Title: 5576046 Transcription factor BTF3 in Aedes aegypti

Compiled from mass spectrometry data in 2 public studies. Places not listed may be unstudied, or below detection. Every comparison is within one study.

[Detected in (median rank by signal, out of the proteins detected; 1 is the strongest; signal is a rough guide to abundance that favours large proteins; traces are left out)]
* Aag-2 cells; no. 300 of 1400 (1 study)
* embryo (Aedes aegypti with Wolbachia pipientis); no. 350 of 1000 (1 study)
* testis (Aedes aegypti with Wolbachia pipientis); no. 1000 of 2400 (1 study)